# Mus musculus Nobox, Homeobox protein NOBOX

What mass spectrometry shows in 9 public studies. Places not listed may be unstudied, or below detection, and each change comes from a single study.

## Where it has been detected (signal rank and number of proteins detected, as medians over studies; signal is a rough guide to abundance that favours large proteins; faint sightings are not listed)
- mini-oocytes [no. 1500 of 6000 (1 study)]
- oocytes [no. 1600 of 3600 (4 studies, 610 to 2400)]
- full-grown oocytes [no. 1700 of 3200 (2 studies, 1100 to 2300)]
- MII oocytes [no. 2800 of 5200 (2 studies, 2300 to 3200)]

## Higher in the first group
- 4F mini-oocytes (day 21) vs in vivo fully grown oocytes — oocyte-like cells (mini-oocytes) induced in culture from mouse embryonic stem cells vs fully grown oocytes collected from ovaries of mice — 2.6× (n=3)
- 8F mini-oocytes (day 21) vs in vivo fully grown oocytes — oocyte-like cells (mini-oocytes) induced in culture from mouse embryonic stem cells vs fully grown oocytes collected from ovaries of mice — 2.5× (n=3)
- postnatal day 5 vs day 2 — oocytes isolated from mouse ovaries — 1.6× (n=6)

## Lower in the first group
- blastocyst vs full-grown oocyte — blastocysts from C57BL/6J female x PWK/PhJ male mice, cultured in vitro from 8-cell embryos vs full-grown oocytes of C57BL/6J female mice — quantified only in Full-grown oocyte (n=2)
- high-fat diet with ethanol in drinking water vs untreated — peptidisc membrane protein library from liver of mice — 1.9× (n=3)
- postnatal day 15 vs day 10 — oocytes isolated from mouse ovaries — 2× (n=6)
- postnatal day 21 vs day 15 — oocytes isolated from mouse ovaries — 2.2× (n=6)

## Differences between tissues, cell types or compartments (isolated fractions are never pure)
- lung vs liver — Mus musculus membranes — 2.2× lower (n=3)